# OsJ_36388 Riboflavin synthase, Oryza sativa

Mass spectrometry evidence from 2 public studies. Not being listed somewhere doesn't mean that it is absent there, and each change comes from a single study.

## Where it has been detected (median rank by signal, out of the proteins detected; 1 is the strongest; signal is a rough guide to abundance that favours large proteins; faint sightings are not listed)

- leaf | rank 890 of 7700 (2 studies, 690 to 1100)
- seed | rank 2100 of 6000 (1 study)

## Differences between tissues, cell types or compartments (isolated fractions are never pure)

- seed vs leaf, in Oryza sativa: 2.2-fold lower (n=3)